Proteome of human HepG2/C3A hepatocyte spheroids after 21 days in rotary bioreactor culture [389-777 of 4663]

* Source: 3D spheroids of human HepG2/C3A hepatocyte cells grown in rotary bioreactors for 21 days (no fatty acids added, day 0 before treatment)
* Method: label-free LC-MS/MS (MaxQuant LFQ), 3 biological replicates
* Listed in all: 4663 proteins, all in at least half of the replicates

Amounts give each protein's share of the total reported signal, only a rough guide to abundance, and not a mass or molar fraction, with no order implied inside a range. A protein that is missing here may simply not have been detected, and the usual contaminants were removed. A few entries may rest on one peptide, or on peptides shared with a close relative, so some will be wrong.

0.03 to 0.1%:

* ABCF1
* ACACA
* ACADSB
* ACOT1
* ACSL3
* ACTR3
* ACY1
* AIFM1
* AIMP1
* AK2
* AK3
* AKR7A2
* ALDH6A1
* ALYREF
* ANXA7
* ARCN1
* ATAD3A
* ATP1B1
* ATP5PB
* BANF1
* BCAP31
* C3
* CACYBP
* CAPRIN1
* CBX3
* CLIC4
* CLU
* CNDP2
* COX4I1
* COX5A
* COX5B
* CRYZ
* CSNK2B
* CSTB
* CYB5A
* DBN1
* DDX1
* DENND4A
* DHCR24
* DHX15
* DLST
* DNAJA1
* DNAJA2
* DNMT1
* DPYSL2
* ECH1
* EDC4
* EEA1
* EIF2S1
* EIF3C
* EIF3F
* EIF3I
* EIF3L
* EIF5B
* EPB41L2
* ERH
* ERO1A
* ETF1
* ETFB
* FBL
* FDFT1
* FDPS
* FKBP1A
* FKBP4
* G6PD
* GALE
* GARS1
* GLRX3
* GMDS
* GMPS
* GSPT1
* H1-0
* H1-2
* HDGF
* HK2
* HM13
* HMGB2
* HNRNPH3
* HPD
* IDH2
* IDI1
* ITGA2
* ITGB1
* KPNA2
* KTN1
* LARS1
* LASP1
* LGALS3
* LMNB2
* LRRC47
* LTA4H
* MAP4
* MAPRE1
* MARS1
* MCCC2
* MT-CO2
* MYL12A
* NACA
* NANS
* NOMO2
* NOP58
* NSFL1C
* NUCB2
* PC
* PCK2
* PFKL
* PLIN3
* PPM1G
* PPP1CA
* PRMT1
* PRPF19
* PSMA1
* PSMA6
* PSMC1
* PSMC2
* PSMC3
* PSMC4
* PSMC5
* PSMD11
* PSMD13
* PSMD6
* PSME1
* PYGB
* QPRT
* RAB11B
* RAB7A
* RANBP2
* RBBP4
* RBBP7
* RBMX
* RCC1
* RCN1
* RDX
* RNH1
* RPL10
* RPL13
* RPL14
* RPL18A
* RPL23A
* RPL26L1
* RPL27
* RPL27A
* RPS16
* RPS21
* RPS23
* RPS26
* RPS28
* RTCB
* RTN4
* RUVBL1
* RUVBL2
* SAFB
* SARS1
* SEC13
* SEC23A
* SF1
* SF3A1
* SFN
* SKP1
* SLC16A3
* SLC2A1
* SNRPD3
* SOD2
* SRRM2
* SRRT
* SRSF2
* SRSF6
* SSR1
* SSR4
* STAU1
* STOML2
* STT3A
* SUB1
* TALDO1
* TARS1
* TBCA
* TMED9
* TMPO
* TOMM40
* TOMM70
* TOP2A
* TPM4
* TUBB3
* U2AF2
* UBR4
* UGP2
* UPF1
* USO1
* USP7
* UTRN
* VAPA
* VARS1
* VCL
* VDAC3
* VPS35
* YARS1

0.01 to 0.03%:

* ABCE1
* ACAA1
* ACAA2
* ACO1
* ACOT7
* ACSS3
* ADK
* AHSA1
* AIFM2
* AKR1A1
* AKR1D1
* APRT
* ARF3
* ATP5F1C
* ATP5PF
* ATP5PO
* ATP6V1A
* ATXN2L
* BCAM
* BCCIP
* BCLAF1
* BOLA2
* BZW1
* C4B
* CAD
* CAPZA1
* CAPZB
* CARHSP1
* CCDC47
* CDC37
* CDK1
* CES2
* CHD4
* CHORDC1
* CKAP5
* CLUH
* CNPY2
* CORO1C
* CPNE1
* CPSF7
* CSDE1
* CSNK2A1
* CTNND1
* CTTN
* DCTN1
* DCTN2
* DCXR
* DDAH1
* DDI2
* DDX19A
* DDX46
* DEK
* DLAT
* DNAJB1
* DNAJB11
* DPP3
* DSG2
* DSTN
* ECI1
* ECI2
* EIF2S2
* EIF3D
* EIF3E
* EIF3J
* EIF3M
* EIF4B
* ELAVL1
* ELP1
* EPHX1
* EPS8L2
* ESYT1
* EZR
* FAM162A
* FARSA
* FBXO2
* FEN1
* FKBP3
* GEMIN5
* GPD1
* GPT2
* GRPEL1
* H1-5
* H2AZ2
* HARS1
* HNMT
* HSD17B10
* HSD17B12
* HSPB1
* IARS2
* IDE
* IGF2BP3
* IGF2R
* IPO7
* IQGAP1
* JPT1
* LETM1
* LYPLA2
* MANF
* MAPK1
* MCM4
* MCM6
* MCM7
* MKI67
* MTCH2
* MTREX
* MYBBP1A
* NARS1
* NDUFV1
* NNT
* NT5E
* NUDT5
* NUMA1
* NUP93
* NUTF2
* OAT
* OTUB1
* PAH
* PCBD1
* PCYOX1
* PDCD11
* PDCD6IP
* PDLIM5
* PFAS
* PGM3
* PGRMC1
* PLOD1
* PMPCA
* PNN
* PPIF
* PRDX5
* PSMA3
* PSMB1
* PSMB5
* PSMD12
* PSMD3
* PSMD4
* PSMD7
* PSPH
* RAB14
* RAD23B
* RANGAP1
* RBM14
* RHOA
* ROCK2
* RPL13A
* RPL19
* RPL21
* RPL24
* RPL28
* RPL32
* RPL38
* RPS15
* RPS24
* RPS27
* RSL1D1
* S100P
* SART3
* SDHB
* SEC24C
* SEPTIN9
* SETDB1
* SF3A3
* SLC1A5
* SLC25A1
* SLIRP
* SNRPD2
* SNU13
* SRP14
* SRPRB
* SRSF9
* SSRP1
* STRAP
* SULT2A1
* SUPT16H
* TAGLN
* TFAM
* THRAP3
* TMED2
* TOMM22
* TOMM34
* TPT1
* TSN
* UBA2
* UBE2L3
* USP14
* USP5
* VAV2
* VSNL1
* WARS1
* WDR12
* XPO5
* XRN2
* YWHAG